== Schizosaccharomyces pombe fim1, Fimbrin ==

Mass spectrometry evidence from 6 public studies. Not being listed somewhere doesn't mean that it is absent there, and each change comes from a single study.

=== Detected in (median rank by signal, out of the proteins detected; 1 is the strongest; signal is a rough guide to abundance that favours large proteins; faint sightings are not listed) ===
  cultured cells	rank 210 of 1800 (4 studies, 96 to 260)

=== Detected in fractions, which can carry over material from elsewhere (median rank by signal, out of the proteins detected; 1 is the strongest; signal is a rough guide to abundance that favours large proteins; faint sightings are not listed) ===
  cultured cells, culture medium	rank 150 of 2800 (1 study)

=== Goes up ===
  Schizosaccharomyces pombe whole-cell lysates | phosphate-free medium for 8 h vs before starvation | 1.4×
  Schizosaccharomyces pombe whole-cell lysates | phosphate-free medium for 12 h vs before starvation | 1.4×
  Schizosaccharomyces pombe whole-cell lysates | phosphate-free medium for 24 h vs before starvation | 1.5×
  culture medium of Schizosaccharomyces pombe cells grown in defined synthetic medium for 12 h | phosphate starvation for 12 h vs phosphate-replete medium | 2.9× (n=3)